== sos7 (Outer kinetochore KNL1 complex subunit sos7), Schizosaccharomyces pombe [U3H042] ==

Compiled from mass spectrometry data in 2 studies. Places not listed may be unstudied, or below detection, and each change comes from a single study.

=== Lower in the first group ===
  phosphate-free medium for 8 h vs before starvation — Schizosaccharomyces pombe whole-cell lysates — 1.8-fold
  phosphate-free medium for 12 h vs before starvation — Schizosaccharomyces pombe whole-cell lysates — 1.6-fold
  phosphate-free medium for 24 h vs before starvation — Schizosaccharomyces pombe whole-cell lysates — 1.8-fold

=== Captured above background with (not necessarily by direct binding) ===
  GFP-CENP-A (Cnp1) pull-down vs untagged control — anti-GFP pull-downs of MNase-solubilized chromatin from fission yeast cells — quantified only in GFP-CENP-A bait (n=4)